**NCU07853 (Uricase), Neurospora crassa**

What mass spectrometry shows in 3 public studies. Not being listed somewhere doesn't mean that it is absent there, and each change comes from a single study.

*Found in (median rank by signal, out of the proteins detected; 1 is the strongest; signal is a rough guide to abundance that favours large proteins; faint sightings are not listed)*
* conidia; rank 840 of 3600 (1 study)
* cultured cells; rank 810 of 3200 (2 studies, 560 to 1100)
* mycelium; rank 1200 of 3600 (1 study)